## TCDM_08781 – Double-strand-break repair protein rad21, Trypanosoma cruzi

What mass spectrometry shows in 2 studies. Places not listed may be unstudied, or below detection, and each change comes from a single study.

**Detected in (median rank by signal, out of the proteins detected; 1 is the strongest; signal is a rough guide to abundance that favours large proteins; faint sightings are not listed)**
cultured cells (Trypanosoma cruzi with Rattus norvegicus)  no. 1600 of 3100 (1 study)
cultured cells  no. 2000 of 3700 (1 study)

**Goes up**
amastigotes vs epimastigotes [Trypanosoma cruzi Sylvio X10 amastigotes purified from infected H9-C2 cardiomyocyte cultures vs Trypanosoma cruzi Sylvio X10 epimastigotes from axenic culture]: 6.6× (n=4)